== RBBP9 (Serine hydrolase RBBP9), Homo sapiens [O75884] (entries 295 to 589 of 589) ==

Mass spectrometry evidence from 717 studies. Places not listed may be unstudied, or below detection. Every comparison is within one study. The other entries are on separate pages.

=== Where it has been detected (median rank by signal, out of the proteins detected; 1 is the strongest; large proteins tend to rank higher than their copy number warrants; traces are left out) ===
• KM12 cells [no. 2500 of 4300 (1 study)]
• NALM-6 cells [no. 3400 of 8100 (1 study)]
• T-REx-293 cells [no. 3200 of 7100 (2 studies, 2200 to 4100)]
• OMM2.5 cells [no. 2200 of 3400 (1 study)]
• NLF cells [no. 2300 of 3600 (1 study)]
• intestinal organoid monolayers (Homo sapiens with microbial community) [no. 3000 of 6300 (1 study)]
• hippocampal graft (Homo sapiens with Mus musculus) [no. 3300 of 7600 (1 study)]
• iPSC-derived macrophages [no. 2800 of 5300 (3 studies, 2400 to 2800)]
• GAMG cells [no. 3200 of 7000 (2 studies, 2100 to 4300)]
• OECM-1 cells [no. 3100 of 6700 (1 study)]
• bone marrow plasma cells [no. 2900 of 5900 (1 study)]
• pancreatic cancer cell lines [no. 2300 of 3500 (1 study)]
• keratinocytes [no. 2500 of 4200 (2 studies, 2300 to 2700)]
• OE33 cells [no. 2600 of 4600 (2 studies, 2000 to 3100)]
• pancreatic stellate cells [no. 2500 of 4200 (1 study)]
• LS174T cells [no. 2700 of 4700 (2 studies, 2100 to 3200)]
• jejunal mucosa [no. 3100 of 6400 (1 study)]
• BT-549 cells [no. 3200 of 7000 (3 studies, 2200 to 4100)]
• cerebral cortex [no. 2900 of 5600 (3 studies, 2600 to 3800)]
• H441 cells [no. 3400 of 7700 (2 studies, 3200 to 3700)]
• MOLM-13 cells [no. 3400 of 7600 (2 studies, 3200 to 3600)]
• coronary artery smooth muscle cells [no. 2500 of 4000 (1 study)]
• endothelial cells [no. 2600 of 4300 (1 study)]
• Ishikawa cells [no. 2900 of 5400 (2 studies, 2000 to 3700)]
• ovarian clear cell carcinoma cells [no. 3100 of 6100 (1 study)]
• LX-2 cells [no. 3400 of 7300 (2 studies, 1900 to 4800)]
• jejunal enteroids [no. 3200 of 6700 (1 study)]
• DU145 cells [no. 3100 of 6200 (2 studies, 2400 to 3800)]
• LM2 cells [no. 3300 of 7100 (1 study)]
• MKL-1 cells (Homo sapiens with Merkel cell polyomavirus) [no. 2500 of 3900 (1 study)]
• granulosa cells [no. 2700 of 4600 (1 study)]
• tonsil [no. 2800 of 5000 (1 study)]
• A549-hACE2 cells (Homo sapiens with Severe acute respiratory syndrome coronavirus 2) [no. 3300 of 6700 (1 study)]
• glioblastoma cells [no. 3400 of 7200 (3 studies, 3000 to 4000)]
• BJ-5ta cells [no. 3200 of 6400 (1 study)]
• Ewing sarcoma cells [no. 3400 of 7300 (1 study)]
• HEK293A cells [no. 2600 of 4400 (1 study)]
• bladder cancer cell lines [no. 2800 of 4900 (1 study)]
• head and neck squamous cell carcinoma tumor [no. 3900 of 9200 (1 study)]
• A549-hACE2 cells [no. 3300 of 6700 (1 study)]
• Ramos cells [no. 3000 of 5500 (4 studies, 2700 to 3800)]
• embryonic stem cells [no. 3800 of 9000 (3 studies, 3200 to 5000)]
• CD34+ hematopoietic stem/progenitor cells [no. 3400 of 7000 (1 study)]
• MRC-5 cells [no. 2800 of 4700 (2 studies, 2300 to 3200)]
• patient-derived tumoroids [no. 3300 of 6600 (1 study)]
• monocyte-derived mature dendritic cells [no. 2500 of 3800 (1 study)]
• neural stem cells [no. 3700 of 8400 (2 studies, 1900 to 5500)]
• fibroblasts (Homo sapiens with human cytomegalovirus) [no. 3300 of 6600 (1 study)]
• tumor [no. 3200 of 6200 (1 study)]
• esophagus [no. 3200 of 6000 (1 study)]
• kidney tubular epithelial cells [no. 3900 of 9200 (1 study)]
• CD4+ CAR-T cells [no. 2900 of 5100 (1 study)]
• Caco-2 cells (Homo sapiens with Severe acute respiratory syndrome coronavirus 2) [no. 2900 of 4900 (3 studies, 2300 to 4100)]
• skin-derived mast cells [no. 2600 of 4100 (1 study)]
• HT-29 cells [no. 3700 of 8300 (4 studies, 2300 to 4200)]
• ARPE-19 cells [no. 3300 of 6600 (2 studies, 2000 to 4600)]
• EA.hy926 cells [no. 3700 of 7900 (2 studies, 1500 to 5800)]
• oral squamous cell carcinoma [no. 2800 of 4600 (1 study)]
• WM239A cells [no. 3500 of 7200 (1 study)]
• DAOY cells [no. 3500 of 7000 (1 study)]
• HAP1 cells [no. 3500 of 7100 (8 studies, middle half 3400 to 3900)]
• HaCaT cells [no. 3200 of 5800 (5 studies, 1700 to 4200)]
• fibroblasts (Homo sapiens with Murine respirovirus) [no. 3600 of 7300 (1 study)]
• OCI-AML3 cells [no. 3300 of 6000 (1 study)]
• lung adenocarcinoma cells [no. 3600 of 7100 (2 studies, 2700 to 4400)]
• KM12L4a cells [no. 3200 of 5600 (1 study)]
• RKO cells [no. 3600 of 7100 (4 studies, 1800 to 4400)]
• K562 cells [no. 3700 of 7700 (3 studies, 2900 to 5500)]
• AGS cells [no. 3100 of 5300 (3 studies, 3000 to 3200)]
• KGN cells [no. 2900 of 4600 (2 studies, 2800 to 3000)]
• SW480 cells [no. 3900 of 8200 (4 studies, 3300 to 5500)]
• NCI-H23 cells [no. 3300 of 6100 (2 studies, 2400 to 4200)]
• SK-N-BE(2) cells [no. 3500 of 6800 (2 studies, 3200 to 3900)]
• lung microvascular endothelial cells [no. 2900 of 4600 (1 study)]
• fibroblasts [no. 3700 of 7300 (3 studies, 2300 to 4800)]
• HFFF-TERT fibroblasts [no. 3600 of 6900 (2 studies, 3100 to 4000)]
• ovarian carcinoma [no. 2900 of 4400 (1 study)]
• MIA PaCa-2 cells [no. 3500 of 6500 (4 studies, 2700 to 5400)]
• SW1463 cells [no. 4000 of 8600 (1 study)]
• UT-7 cells [no. 3300 of 5900 (1 study)]
• MRC-5 cells (Homo sapiens with Simian adenovirus Y25 with Severe acute respiratory syndrome coronavirus 2) [no. 3300 of 5900 (1 study)]
• pericytes [no. 3500 of 6500 (1 study)]
• MCF10A cells [no. 3700 of 7300 (4 studies, 2300 to 4400)]
• MCF7 and T47D cells [no. 3800 of 7400 (1 study)]
• A673 cells [no. 3400 of 5900 (2 studies, 3200 to 3500)]
• iPSC-derived neuronal cells [no. 3800 of 7600 (1 study)]
• HFFF-TERT fibroblasts (Homo sapiens with Vaccinia virus) [no. 3700 of 6900 (2 studies, 3200 to 4200)]
• peripheral blood mononuclear cells [no. 3500 of 6100 (4 studies, 2300 to 4400)]
• U937 cells [no. 3300 of 5400 (2 studies, 2900 to 3600)]
• MEG-01 cells [no. 3800 of 7300 (2 studies, 2900 to 4700)]
• testis [no. 3400 of 5700 (1 study)]
• SD-1 cells [no. 3400 of 5700 (1 study)]
• stem cell-derived cerebral organoids [no. 3300 of 5600 (1 study)]
• pancreatic cancer cells [no. 3500 of 6300 (1 study)]
• cancer cell lines [no. 3700 of 6900 (2 studies, 3200 to 4300)]
• cervical squamous cell carcinoma cells [no. 3600 of 6300 (1 study)]
• PL-21 cells [no. 3400 of 5700 (1 study)]
• colon mucosa [no. 3200 of 4900 (1 study)]
• MFM223 and MDA-MB-231 cells [no. 3700 of 6900 (1 study)]
• HaCaT cells (Homo sapiens with Human alphaherpesvirus 1) [no. 3400 of 5800 (1 study)]
• pericytes (Homo sapiens with Severe acute respiratory syndrome coronavirus 2) [no. 3700 of 6500 (1 study)]
• KG-1a cells [no. 3500 of 6000 (1 study)]
• TT cells [no. 4100 of 8100 (1 study)]
• A549 cells (Homo sapiens with Simian adenovirus Y25 with Severe acute respiratory syndrome coronavirus 2) [no. 3700 of 6400 (1 study)]
• brain microvascular endothelial cells [no. 3300 of 5100 (4 studies, 2700 to 3600)]
• ME-1 cells [no. 3500 of 5800 (1 study)]
• enteroids [no. 3700 of 6300 (1 study)]
• VL-17A cells [no. 3600 of 6100 (1 study)]
• OV231 cells [no. 3900 of 7200 (1 study)]
• pericytes (Homo sapiens with Human immunodeficiency virus 1 with Severe acute respiratory syndrome coronavirus 2) [no. 3800 of 6500 (1 study)]
• embryoid bodies [no. 3200 of 4700 (1 study)]
• KG-1 cells [no. 3600 of 6000 (1 study)]
• trophectoderm-like cells [no. 4400 of 8600 (1 study)]
• HCT116 cells [no. 4000 of 7300 (10 studies, middle half 2800 to 4200)]
• 293T cells (Homo sapiens with Severe acute respiratory syndrome coronavirus 2) [no. 4100 of 7600 (1 study)]
• induced pluripotent stem cells [no. 4200 of 7800 (9 studies, middle half 4100 to 4500)]
• HPNE cells [no. 3300 of 4900 (1 study)]
• 293T cells [no. 4100 of 7600 (1 study)]
• metastatic pancreatic ductal adenocarcinoma tumor [no. 4000 of 7000 (1 study)]
• MV4-11 cells [no. 4000 of 7000 (4 studies, 3700 to 4400)]
• Huh7 cells (Homo sapiens with Severe acute respiratory syndrome coronavirus 2) [no. 4200 of 7600 (1 study)]
• pancreatic neuroendocrine neoplasm [no. 4000 of 7000 (1 study)]
• exocrine pancreas parenchyma [no. 3700 of 5900 (1 study)]
• Capan-2 cells [no. 3400 of 4900 (1 study)]
• OVCAR-8 cells [no. 3900 of 6300 (2 studies, 3500 to 4200)]
• iPSC-derived endothelial cells [no. 4000 of 6700 (1 study)]
• valve interstitial cells [no. 4200 of 7600 (1 study)]
• U1 cells (Homo sapiens with Human immunodeficiency virus 1) [no. 3900 of 6400 (1 study)]
• HFFF-TERT fibroblasts (Homo sapiens with Human betaherpesvirus 5) [no. 4100 of 7000 (2 studies, 3700 to 4500)]
• Huh7 cells (Homo sapiens with SARS coronavirus) [no. 4000 of 6500 (1 study)]
• GSC456 glioblastoma stem cells [no. 4100 of 7000 (1 study)]
• hTERT RPE-1 cells [no. 4300 of 7800 (2 studies, 4000 to 4700)]
• cultured breast cell line [no. 4100 of 6900 (1 study)]
• HMC3 cells [no. 4500 of 8200 (1 study)]
• NB4 cells [no. 3800 of 6000 (1 study)]
• SUM159PT cells [no. 4000 of 6400 (3 studies, 3700 to 4500)]
• A431 cells [no. 4400 of 7900 (3 studies, 3000 to 5400)]
• peripheral blood leukemia cells [no. 3800 of 5600 (1 study)]
• SNU-C5 cells (Homo sapiens with Escherichia coli) [no. 4800 of 9100 (1 study)]
• SNU-C5 cells [no. 4500 of 8000 (1 study)]
• gastric cancer cell lines [no. 4400 of 7500 (1 study)]
• EOL-1 cells [no. 3800 of 5900 (1 study)]
• iPSC-derived neural cells [no. 4600 of 8300 (1 study)]
• RC-K8 cells [no. 4500 of 7800 (1 study)]
• JJN-3 cells [no. 4700 of 8400 (1 study)]
• Mast97 cells [no. 4800 of 8700 (1 study)]
• liver sinusoidal endothelial cells [no. 4300 of 6800 (1 study)]
• cultured cancer cells [no. 4700 of 8300 (1 study)]
• HFFF2 cells [no. 4300 of 6700 (1 study)]
• BLM cells [no. 4600 of 7700 (1 study)]
• adrenal gland [no. 4100 of 6300 (3 studies, 2500 to 5000)]
• U-87 MG cells [no. 4700 of 7900 (2 studies, 4600 to 4800)]
• Hep3B2.1-7 cells [no. 4300 of 6600 (1 study)]
• BE(2)-C cells [no. 4500 of 7400 (1 study)]
• renal proximal tubular epithelial cells (Homo sapiens with BK polyomavirus) [no. 4200 of 6400 (1 study)]
• prefrontal cortex [no. 4900 of 8500 (1 study)]
• MOLT-4 cells [no. 4200 of 6100 (1 study)]
• SW1990 cells [no. 4500 of 7000 (1 study)]
• K029A cells [no. 4400 of 6600 (1 study)]
• iPSC-derived cardiac cells [no. 4500 of 6800 (1 study)]
• colon goblet cells [no. 4500 of 6800 (1 study)]
• D283 Med cells [no. 5400 of 9600 (1 study)]
• GP2d cells [no. 4300 of 6200 (1 study)]
• bone marrow mesenchymal stem cells [no. 4600 of 7100 (1 study)]
• LNCaP AI cells [no. 4500 of 6700 (1 study)]
• 1BR3-hTERT cells [no. 4800 of 7400 (1 study)]
• OCI-Ly1 cells [no. 5000 of 7900 (1 study)]
• foreskin fibroblasts [no. 4800 of 7200 (1 study)]
• Calu-3 cells (Homo sapiens with Severe acute respiratory syndrome coronavirus 2) [no. 4800 of 7400 (1 study)]
• osteoblasts [no. 4800 of 7100 (1 study)]
• NCI-H1568 cells [no. 4900 of 7200 (1 study)]
• Calu-3 cells [no. 5000 of 7400 (1 study)]
• THP-1 macrophages [no. 5000 of 7100 (1 study)]
• MAST109 cells [no. 5600 of 8700 (1 study)]
• Flp-In T-REx 293 cells [no. 5600 of 8300 (1 study)]
• HT-1080 cells [no. 5600 of 8200 (3 studies, 1900 to 5600)]
• KCNR cells [no. 5900 of 8700 (1 study)]

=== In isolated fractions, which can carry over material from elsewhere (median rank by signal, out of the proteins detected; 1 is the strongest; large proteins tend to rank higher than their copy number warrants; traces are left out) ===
• LS1034 cells, culture medium [no. 570 of 5700 (1 study)]
• MDA-MB-231 cells, cytosol [no. 910 of 4200 (1 study)]
• HEK293 cells, cytosol [no. 960 of 3500 (1 study)]
• SW480 cells, culture medium [no. 1500 of 5100 (1 study)]
• fibroblasts, cytosol [no. 1800 of 6100 (1 study)]
• engineered vascular tissue, soluble extract [no. 2300 of 8100 (1 study)]

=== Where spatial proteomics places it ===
• cytosol [U2OS cells, Flp-In 293 cells, HEK293 cells, SGBS adipocytes, SGBS preadipocytes, iNeurons, iPSC-CMs, A549 cells]

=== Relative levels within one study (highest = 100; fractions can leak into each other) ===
• kidney cancer cell lines 100, thyroid cancer cells 93, prostate cancer cell lines 81, pleura cancer cell lines 74, down to upper aerodigestive tract cancer cell lines 26
• HCC1569 cells 100, SK-BR-3 cells 74, MCF7 cells 56, LCC2 cells 51, down to HCC1954 cells 31
• HCC1419 cells 100, HCC38 cells 90, T47D cells 86, SUM149PT cells 83, down to CAL-51 cells 48
• MDA-MB-453 cells 100, HCC2157 cells 93, SUM185PE cells 78, MDA-MB-468 cells 73, down to BT-549 cells 46
• A-498 cells 100, Caki-2 cells 65, ECRF24 cells 52, ACHN cells 47, down to Caki-1 cells 15
• SK-MEL-3 cells 100, SH-4 cells 80, A375 cells 70, RPMI-7951 cells 70, down to SK-MEL-1 cells 42
• PEER cells 100, BE-13 cells 95, COG-LL-355h cells 84, TALL-104 cells 84, down to ALL-PO cells 42
• COR-L24 cells 100, TT cells 44, KYSE-270 cells 4
• SK-N-AS cells 100, CAL-33 cells 50, HEK293T cells 44, Jurkat cells 39
• HepG2 cells 100, HLF cells 73, Huh7 cells 39, SNU-182 cells 32, down to SNU-387 cells 20
• SK-MEL-147 cells 100, NCI-H1975 cells 73, MCF7 cells 50, SK-MEL-2 cells 37, down to BLM cells 30
• HPAC cells 100, AsPC-1 cells 73, Panc 10.05 cells 67, PANC-1 cells 40, down to SW1990 cells 21
• HepG2 cells 100, HLF cells 73, Huh7 cells 39, SNU-182 cells 32, down to SNU-387 cells 19
• NCI-H23 cells culture medium 100, NCI-H1975 cells culture medium 89, NCI-H1437 cells culture medium 39
• SK-OV-3 cells 100, KURAMOCHI cells 67, CaOV3 cells 63, OVSAHO cells 62, down to IGROV1 cells 36
• fractions of neural stem cells: cytosol 100, whole 63, nucleus 25
• MOLM-16 cells 100, K562 cells 83, NOMO-1 cells 49

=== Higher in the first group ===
• human 22Rv1 prostate cancer cells vs human RWPE-1 benign prostate epithelial cells; 22Rv1 prostate cancer cells vs benign RWPE-1 cells, both in MEM: 1.9-fold (n=3)
• human cerebral organoids derived from stem cells; day 70 vs day 0 of differentiation: 2.1-fold (n=4)
• human cerebral organoids derived from stem cells; day 120 vs day 0 of differentiation: 1.9-fold (n=4)
• 10-week cortical organoids differentiated from human induced pluripotent stem cells vs human induced pluripotent stem cells (UCLiOO017-A-1 line); cortical organoids (IDMA medium) vs undifferentiated iPSCs: 2.5-fold (n=3)
• 10-week cortical organoids differentiated from human induced pluripotent stem cells vs human induced pluripotent stem cells (UCLiOO017-A-1 line); cortical organoids (BrainPhys medium) vs undifferentiated iPSCs: 3.8-fold (n=3)
• cultured human cells (FamC set); Torin vs DMSO: 1.6-fold (n=4)
• human neocortex-derived neuroepithelial stem cell cultures; 30 days of differentiation vs undifferentiated stem cells: 2.5-fold (n=3)
• human neocortex-derived neuroepithelial stem cell cultures; 90 days of differentiation vs undifferentiated stem cells: 3.2-fold (n=3)
• human neocortex-derived neuroepithelial stem cell cultures; 120 days of differentiation vs undifferentiated stem cells: 1.8-fold (n=2)
• adipocytes differentiated in culture from stromal vascular fraction cells of human subcutaneous adipose tissue; rosiglitazone vs solvent control: 1.7-fold (n=7)
• embryoid bodies differentiated from human hi12 iPSCs vs human hi12 induced pluripotent stem cells; embryoid bodies vs iPSCs: 1.4-fold (n=3)
• embryoid bodies differentiated from human H9 embryonic stem cells vs human H9 embryonic stem cells; embryoid body differentiation vs undifferentiated stem cells: 1.5-fold (n=3)
• laser-microdissected epithelial cells from human fallopian tube lesions and high-grade serous carcinoma; invasive carcinoma vs FOXJ1-negative epithelium: 1.6-fold (n=6)
• human HCC827 lung adenocarcinoma cells; gefitinib-resistant HCC827/GR vs parental HCC827: 1.7-fold (n=3)
• human HEK293T cells; 10-fold excess cysteine vs complete medium (24 h): 1.6-fold (n=4)
• human Huh7.5 hepatoma cells transduced with lentivirus; Zika virus infection vs mock, in empty-vector control cells: 1.9-fold (n=4)
• human Huh7.5 hepatoma cells transduced with lentivirus; dengue virus 2 infection vs mock, in empty-vector control cells: 1.6-fold (n=5)
• proliferative early-passage human IMR90 lung fibroblasts; Inflachromene (5 days) vs untreated: 1.7-fold (n=3)
• human hiPSC-derived Ngn2-induced neurons vs human hiPSCs; Ngn2-induced neurons (18 days) vs hiPSCs: 11-fold (n=2)
• H9 human embryonic stem cells differentiating into induced neurons by NGN2 induction; day 2 vs day 0 of neuronal differentiation: 1.4-fold (n=2)
• H9 human embryonic stem cells differentiating into induced neurons by NGN2 induction; day 4 vs day 0 of neuronal differentiation: 2.3-fold (n=2)
• H9 human embryonic stem cells differentiating into induced neurons by NGN2 induction; day 6 vs day 0 of neuronal differentiation: 1.9-fold (n=2)
• H9 human embryonic stem cells differentiating into induced neurons by NGN2 induction; day 8 vs day 0 of neuronal differentiation: 2.7-fold (n=2); this study has 2 more such comparisons
• human iPSC-derived cells carrying doxycycline-inducible NGN2, cultured feeder-free; day 7 of neuronal induction vs undifferentiated iPSCs: 2.4-fold (n=3)
• human iPSC-derived cells carrying doxycycline-inducible NGN2, cultured feeder-free; day 14 of neuronal induction vs undifferentiated iPSCs: 2.1-fold (n=3)
• human induced pluripotent stem cells differentiated into keratinocytes in culture; day 17 of differentiation vs day 0: 2.2-fold (n=5)
• human KOLF2.1J iPSCs differentiated into neurons in culture; day 10 of neuronal differentiation vs undifferentiated iPSCs: 2.8-fold (n=5)
• human KOLF2.1J iPSCs differentiated into neurons in culture; day 14 of neuronal differentiation vs undifferentiated iPSCs: 2.6-fold (n=5)
• human KOLF2.1J iPSCs differentiated into neurons in culture; day 21 of neuronal differentiation vs undifferentiated iPSCs: 3-fold (n=5)
• human KOLF2.1J iPSCs differentiated into neurons in culture; day 28 of neuronal differentiation vs undifferentiated iPSCs: 2.4-fold (n=5)
• human LNCaP prostate cancer cells vs human RWPE-1 benign prostate epithelial cells; LNCaP prostate cancer cells vs benign RWPE-1 cells, both in MEM: 2.4-fold (n=3)
• human LUHMES cells differentiated towards neurons in culture; day 15 of differentiation vs day 0, wild type: 2.3-fold (n=3)
• human MCF7 breast cancer cells; miR-200c knockout vs wild type, both treated with 5 µM doxorubicin for 6 h: 1.7-fold (n=3)
• human MCF7 breast cancer cells; long-term estrogen deprivation vs parental regular medium: 1.5-fold (n=3)
• formalin-fixed paraffin-embedded pancreas tissue from people; acinar cell carcinoma vs normal: 2.5-fold (n=9)
• human PC3 prostate cancer cells vs human RWPE-1 benign prostate epithelial cells; PC3 prostate cancer cells vs benign RWPE-1 cells, both in MEM: 3.1-fold (n=3)
• human ReNcell neural stem cells differentiated into neurons; day 8 vs day 0 of neuronal induction, 2D culture: 1.8-fold (n=2)
• human ReNcell neural stem cells differentiated into neurons; day 18 vs day 0 of neuronal induction, 2D culture: 1.9-fold (n=2)
• human ReNcell neural stem cells differentiated into neurons; day 18 vs day 0 of neuronal induction, 3D culture: 1.4-fold (n=2)
• human SH-SY5Y neuroblastoma cells; FT671 vs DMSO, undifferentiated: 1.9-fold (n=3)
• human SH-SY5Y neuroblastoma cells; differentiation for 10 days vs undifferentiated, wild type: 1.6-fold (n=3)
• human pluripotent stem cells differentiating into cerebral organoids; 8 days vs 0 min of differentiation: 1.5-fold (n=4)

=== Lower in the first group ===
• human HEK293 cells grown on galactose medium; HA-tagged Orf9b expression vs mock, in wild-type cells: quantified only in WT mock (n=4)
• human HEK293 cells; COX6B1 knockout vs wild type: 3.3-fold (n=3)
• human HEK293 cells; ATP5F1B knockout vs wild type: 1.8-fold (n=3)
• human HEK293T cells; chronic heat stress 39 °C for 4 days vs 37 °C, wild type: 2.6-fold (n=3)
• human HEK293T cells; chronic heat stress 39 °C for 4 days vs 37 °C, Hsp90α knockout: 2.1-fold (n=3)
• human HEK293T cells; chronic heat stress 39 °C for 4 days vs 37 °C, Hsp90β knockout: 1.6-fold (n=3)
• human HFFF-TERT fibroblasts; MG132 (from 2 h after infection) vs no MG132, in vaccinia virus infection at 12 h: 1.6-fold (n=3)
• human induced pluripotent stem cells 201B7 vs human dermal fibroblasts HDF1388 in culture; iPSC 201B7 vs parental dermal fibroblasts: 3.2-fold (n=3)
• laser-microdissected inner epidermis (excluding stratum corneum) of human skin biopsies; lesional vs non-lesional skin of psoriasis patients: 1.6-fold (n=8)
• human Ff-I01 iPSCs differentiated into hepatocyte-like cells in 2D culture; day 4 of differentiation vs day 0 iPSCs: 1.5-fold (n=2)
• human Ff-I01 iPSCs differentiated into hepatocyte-like cells in 2D culture; day 7 of differentiation vs day 0 iPSCs: 2.7-fold (n=3)
• human Ff-I01 iPSCs differentiated into hepatocyte-like cells in 2D culture; day 9 of differentiation vs day 0 iPSCs: 2.6-fold (n=3)
• human Ff-I01 iPSCs differentiated into hepatocyte-like cells in 2D culture; day 11 of differentiation vs day 0 iPSCs: 3-fold (n=3); this study has 3 more such comparisons
• immortalized human KM155C25 skeletal muscle satellite cells; differentiation day 3 (72 h) vs proliferating myoblasts (day -1): 1.3-fold (n=3)
• immortalized human KM155C25 skeletal muscle satellite cells; differentiation day 4 (96 h) vs proliferating myoblasts (day -1): 1.5-fold (n=3)
• liver tissue from patients with hepatocellular carcinoma; hepatocellular carcinoma tumor vs adjacent non-tumor tissue: 1.7-fold (n=124)
• formalin-fixed paraffin-embedded liver tissue from patients with hepatocellular carcinoma; lymphocyte-rich hepatocellular carcinoma vs adjacent normal tissue: 1.7-fold (n=13)
• immune cell-depleted cell pellets (tumor, hepatocyte and stromal cells) from liver tissue of patients with hepatocellular carcinoma; hepatocellular carcinoma tumor vs adjacent non-tumorous liver: 2.2-fold (n=29)
• human LM3 hepatocellular carcinoma cells; MALAT1 knockdown vs negative control: 1.9-fold (n=3)
• human MCF7 breast cancer cells; co-culture with MDA-MB-231 cells (24 h, Transwell) vs culture alone: 1.3-fold (n=3)
• human MCF-7 breast cancer cells; FGF2 (24 h) vs control: 1.6-fold (n=3)
• human OE33 oesophageal adenocarcinoma cells; radioresistant OE33R vs parental radiosensitive OE33P: 1.8-fold (n=4)
• human PC-3 prostate cancer cells; long-term zinc treatment vs untreated: 2.3-fold (n=3)
• human induced pluripotent stem cell-derived retinal pigment epithelium monolayers; 48 h after enzymatic dissociation vs undissociated monolayer: 1.3-fold (n=3)
• human SH-SY5Y neuroblastoma cells; retinoic acid in 10% FBS for 6 days vs undifferentiated: 1.9-fold (n=3)
• human SH-SY5Y neuroblastoma cells; retinoic acid then retinoic acid plus TPA in 10% FBS for 6 days vs undifferentiated: 1.7-fold (n=3)
• full-thickness skin biopsies from leg wounds of healthy older adults; 2 days after wounding vs 1 day after wounding: 1.3-fold (n=14)
• full-thickness skin biopsies from leg wounds of healthy older adults; 7 days after wounding vs 1 day after wounding: 1.4-fold (n=14)
• human T47D breast cancer cells; FGF10 for 72 h vs untreated, wild type: 1.9-fold (n=3)
• human UM-Chor1 chordoma cells expressing Cas9; TBXT-inhibiting DARPin D4 vs control DARPin E3_5, both with non-targeting sgRNA: 1.5-fold (n=3)

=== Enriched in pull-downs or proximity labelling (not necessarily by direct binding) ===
• streptavidin pull-downs of BioID-labelled proteins from human Flp-In T-REx 293 cells; RPAP3 BioID vs EGFP BioID, starvation: 2.1-fold (n=3)
• streptavidin pull-downs of BioID-labelled proteins from human Flp-In T-REx 293 cells; UXT BioID vs EGFP BioID, starvation: 2.6-fold (n=3)
• APEX2 proximity-labelling streptavidin pull-downs from human HEK293 Flp-In T-REx cells; APEX2-ULK1 vs APEX2 alone, both with non-targeting siRNA: quantified only in APEX2-ULK1, control siRNA (n=3)
• streptavidin pull-downs of biotin-labelled proteins from MALT1-knockout Jurkat cells reconstituted with UltraID constructs; UltraID-MALT1 wild type vs UltraID-P2A-MALT1 control: quantified only in UltraID-MALT1 wt (n=3)
• primary high-grade serous ovarian cancer cells derived from patient ascites and cultured ex vivo; 3D spheres enriched for cancer stem cells vs adherent 2D culture: 1.9-fold (n=10)
• anti-HA pull-downs from human SH-SY5Y neuroblastoma cell lysates; HA-Ub-PA probe pull-down vs no-probe control: 3.1-fold (n=2)
• anti-HA pull-downs from human SH-SY5Y neuroblastoma cell lysates; HA-Ub-PA probe pull-down vs no-probe control: quantified only in probe, DMSO (n=2)
• APEX2 proximity-labelling streptavidin pull-downs from human U2OS Flp-In T-REx cells expressing mitochondria-anchored FRB-FIS1; APEX2-ULK1 wild type vs APEX2 alone, both tethered to mitochondria: quantified only in ULK1 wild-type (n=3)

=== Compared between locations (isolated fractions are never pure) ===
• extracellular vesicles isolated by density gradient from postmortem brain tissue of individuals with Alzheimer's disease; density fraction 4 (endo-lysosomal-enriched EVs) vs fraction 1 (plasma membrane-enriched EVs): 2.5-fold lower (n=8)
• Homo sapiens CD4+ T cells; nucleus vs cytosol, resting cells: 5.4-fold lower (n=3)
• Homo sapiens CD4+ T cells; membrane/organelle fraction vs cytosol, resting cells: 3.8-fold lower (n=3)
• cortical brain tissue of healthy adult humans; isolated cerebral vessels vs bulk cortical tissue: 9.4-fold lower (n=4)
• Homo sapiens; foreskin fibroblasts vs H9 embryonic stem cells: 1.4-fold higher (n=3)
• Homo sapiens; foreskin fibroblasts vs HS980 embryonic stem cells: 1.6-fold higher (n=3)
• Homo sapiens HEK293F cells; nuclear fraction vs cytoplasmic fraction: quantified only in cytoplasm input (n=4)
• Homo sapiens; hepatic stellate cells vs hepatocytes: quantified only in Hepatocytes (n=3)
• Homo sapiens; HepG2 cells vs PH5CH hepatocytes: 4.4-fold higher (n=3)
• human neural stem cells; nucleus vs cytosol: 3.9-fold lower (n=4)
• Homo sapiens; hSYN1::dTomato+ neurons vs SOX2::EGFP+ progenitors at day 40: 1.4-fold lower (n=3)
• Homo sapiens; hSYN1::dTomato+ neurons vs SOX2::EGFP+ progenitors at day 60: 1.3-fold lower (n=3)
• Homo sapiens; RKO cells vs iPSCs: 1.5-fold higher (n=3)

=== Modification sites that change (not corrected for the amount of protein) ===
• K33 acetylation (O75884): human HAP1 cells; HDAC3 knockout with catalytically inactive HDAC3 vs wild type: 1.6-fold lower (n=3)